Macaca mulatta Heterogeneous nuclear ribonucleoproteins C1/C2 isoform b (HNRNPC) [H9FTS3]

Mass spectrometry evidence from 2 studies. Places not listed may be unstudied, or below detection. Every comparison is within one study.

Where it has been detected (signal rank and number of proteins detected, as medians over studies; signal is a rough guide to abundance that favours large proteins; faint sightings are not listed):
  thymus; no. 28 of 6800 (1 study)
  pituitary gland; no. 42 of 7200 (1 study)
  spleen; no. 53 of 6400 (1 study)
  adrenal gland; no. 76 of 7100 (1 study)
  uterus; no. 83 of 4800 (1 study)
  cecum; no. 120 of 6500 (1 study)
  kidney; no. 170 of 5900 (1 study)
  lung; no. 230 of 6200 (1 study)
  aortic arch; no. 210 of 4800 (1 study)
  superior temporal gyrus; no. 260 of 6000 (1 study)
  hippocampus; no. 260 of 5800 (1 study)
  dorsolateral prefrontal cortex; no. 560 of 1100 (1 study)
  entorhinal cortex; no. 650 of 1300 (1 study)
  primary visual cortex; no. 640 of 1200 (1 study)